Os12g0479900 (Os12g0479900 protein), Oryza sativa

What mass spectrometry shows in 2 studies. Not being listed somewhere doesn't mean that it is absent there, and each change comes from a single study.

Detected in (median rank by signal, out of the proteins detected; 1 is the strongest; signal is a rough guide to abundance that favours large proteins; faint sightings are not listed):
* leaf | rank 3500 of 7700 (2 studies, 2400 to 4600)
* seed | rank 3200 of 6000 (1 study)

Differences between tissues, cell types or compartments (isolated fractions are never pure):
* Oryza sativa; seed vs leaf: 1.6x lower (n=3)